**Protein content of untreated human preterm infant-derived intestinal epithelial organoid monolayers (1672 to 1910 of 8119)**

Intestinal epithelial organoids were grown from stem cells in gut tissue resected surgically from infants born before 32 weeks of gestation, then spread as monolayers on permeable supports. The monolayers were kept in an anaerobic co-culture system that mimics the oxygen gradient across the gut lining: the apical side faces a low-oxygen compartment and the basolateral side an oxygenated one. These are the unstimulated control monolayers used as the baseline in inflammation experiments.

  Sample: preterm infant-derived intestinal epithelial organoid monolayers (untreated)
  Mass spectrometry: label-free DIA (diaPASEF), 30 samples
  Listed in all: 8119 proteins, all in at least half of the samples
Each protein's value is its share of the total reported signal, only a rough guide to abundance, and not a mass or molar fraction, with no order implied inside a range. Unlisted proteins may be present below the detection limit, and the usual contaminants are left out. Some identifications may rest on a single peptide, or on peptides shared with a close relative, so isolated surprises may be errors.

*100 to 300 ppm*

  ACOX2
  ATP6V1G1
  CKAP4
  CST3
  CTSC
  CYP2C19
  CYRIB
  DDRGK1
  DENND5B
  DNM1
  DYNLRB1
  DYNLT1
  ECHDC1
  GBE1
  GOLPH3
  KYAT3
  MIGA1
  MIX23
  NAPRT
  NDUFS7
  NUMA1
  NUP93
  PDK3
  PLA2G12B
  PPL
  PRPS2
  PSMB5
  PTCD3
  RPS6KA3
  SMPDL3A
  SRSF5
  SSR3
  TEP1
  TPRN
  USP5
  WDR77
  XPNPEP2

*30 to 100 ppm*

  AACS
  ABCE1
  ABRAXAS2
  ACP2
  AGA
  ALPI
  AP3B1
  AP3S1
  APOO
  ARFGAP3
  ARID1B
  ATAD3A
  B3GNT3
  BCKDHB
  BCKDK
  BPTF
  BZW2
  CA12
  CARMIL1
  CASP3
  CDIPT
  CDV3
  CHDH
  CLPP
  CNN3
  COA6
  COQ9
  COTL1
  COX7A2L
  COX7C
  CRYBG2
  CSDE1
  CSRP1
  CYP3A5
  DENND4C
  DEPDC5
  DHRS7B
  DLG1
  DMXL2
  DNPEP
  DNPH1
  DPP7
  DYNC1LI2
  ECE1
  EEF1E1
  EIF3G
  EIF3H
  EIF3K
  ELMOD2
  EMC1
  EMC3
  ENDOD1
  EPHX2
  ERN2
  EXOC2
  FA2H
  FADS1
  FAM114A2
  FAM120A
  FAM83H
  FARSA
  FIS1
  FKBP8
  FPGT
  GALNT4
  GART
  GBA1
  GCA
  GNAQ
  GRB2
  GSPT1
  GSS
  HARS1
  HAS1
  HEATR3
  HERC4
  HLA-B
  HM13
  HNF4A
  HPGD
  HSD17B7
  HUWE1
  INTS6
  JAGN1
  KDELR1
  KDM4A
  KIAA1217
  KIF1C
  KMT2C
  LACTB
  LARGE1
  LDLR
  LNPEP
  LPCAT4
  LPP
  LRPAP1
  LSM2
  LSM6
  MAIP1
  MAPRE1
  MEAK7
  MICOS13
  MICU1
  MOGAT2
  MPI
  MRPL1
  MRPL24
  MRPL40
  MRPL41
  MRPL46
  MRPL50
  MRPL58
  MRPS18A
  MRPS22
  MTA2
  MTAP
  MTHFR
  MTOR
  MVK
  MYADM
  MYH10
  MYO1B
  MYO3B
  NAGA
  NBN
  NDUFA12
  NDUFB5
  NECTIN2
  NID2
  NMT1
  NRBP1
  NSFL1C
  NT5C3A
  NUDT21
  NUDT4
  NUDT5
  NUP214
  NUP98
  OS9
  OSBP
  OTC
  PAFAH2
  PCCB
  PECR
  PEX11B
  PHKA2
  PKN2
  PLEKHA6
  PLSCR3
  PMM2
  PPP1R12A
  PPP3CA
  PRKCD
  PSAT1
  PUF60
  RAB34
  RAB39A
  RAB4B
  RALGAPA2
  RAP2B
  RBM25
  RBM8A
  RHPN2
  ROMO1
  RP2
  RSL1D1
  SAFB
  SC5D
  SCAMP4
  SDF4
  SEC24A
  SEMA4B
  SF3A1
  SLC30A7
  SMC3
  SMIM24
  SMS
  SNRNP40
  SNRPF
  SORT1
  SPR
  STK26
  STX4
  TAF15
  TARS1
  TBCA
  TLCD3A
  TMED7
  TMEM30B
  TMEM41A
  TMEM45B
  TNKS1BP1
  TNPO1
  TOM1
  TOR1AIP2
  TRIM33
  UBE2M
  UBQLN1
  UBXN4
  UPF1
  VAMP8
  ZC3HAV1